## Homo sapiens ZNF576 (Zinc finger protein 576)

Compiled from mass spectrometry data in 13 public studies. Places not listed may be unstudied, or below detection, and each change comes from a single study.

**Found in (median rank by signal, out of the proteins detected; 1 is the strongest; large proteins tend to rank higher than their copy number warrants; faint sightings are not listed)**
blastocyst | #2100 of 5800 (1 study)
MAST109 cells | #3600 of 8700 (1 study)
Mast97 cells | #4000 of 8700 (1 study)
germinal vesicle oocytes | #3600 of 6000 (1 study)
KCNR cells | #4400 of 8700 (1 study)
2-cell embryo | #4000 of 6100 (1 study)
SH-SY5Y cells | #4800 of 8700 (1 study)
1321N1 cells | #5700 of 11000 (1 study)
Huh7 cells | #5900 of 11000 (1 study)
Merkel cell carcinoma xenograft tumor (Homo sapiens with Mus musculus) | #6600 of 11000 (1 study)
T-REx-293 cells | #6000 of 8900 (1 study)

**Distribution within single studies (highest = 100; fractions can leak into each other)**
HCC1569 cells 100, SK-BR-3 cells 95, HCC1187 cells 94, HCC1954 cells 83, down to MCF7 cells 55
MDA-MB-468 cells 100, HCC1937 cells 83, HCC1599 cells 80, BT-549 cells 77, down to HCC2157 cells 55

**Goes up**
human HEK293T cells | MG132 vs DMSO in cysteine-free medium | 1.7× (n=4)
human HEK293T cells | MLN4924 vs DMSO in cysteine-free medium | 2.2× (n=4)

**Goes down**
human SW1222 colorectal cancer cells | hypoxia vs normoxia, both at pH 7.4 | 2.3× (n=3)
human SW1222 colorectal cancer cells | hypoxia vs normoxia, both at pH 6.4 | 4.1× (n=3)

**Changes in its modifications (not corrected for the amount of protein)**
K84 ubiquitylation (diGly remnant) (Q9H609): human HAP1 cells | GCN2 knockout vs AAVS1 control, both treated with azacytidine (4 h) | 30× higher (n=3)
S20 phosphorylation (Q9H609): human BL-2 Burkitt lymphoma cells | 30 min anti-IgM stimulation vs unstimulated, both with DMSO solvent | 1.6× higher (n=2)
S23 phosphorylation (Q9H609): human BL-2 Burkitt lymphoma cells | 30 min anti-IgM stimulation vs unstimulated, both with DMSO solvent | 1.3× higher (n=2)
S23 phosphorylation (Q9H609): human RPE-1 retinal pigment epithelial cells | DYRK1A(WT)-SFB overexpression vs parental | 1.7× lower (n=4)
S23 phosphorylation (Q9H609): human RPE-1 retinal pigment epithelial cells | kinase-dead DYRK1A(K188R)-SFB vs wild-type DYRK1A-SFB overexpression | 1.9× higher (n=4)
S23 phosphorylation (Q9H609): human skin-derived mast cells cultured from skin | SCF (30 min) vs untreated | 3.1× higher (n=3)
S23 phosphorylation (Q9H609): human skin-derived mast cells cultured from foreskin tissue | SCF (30 min) vs untreated | 3.1× higher (n=3)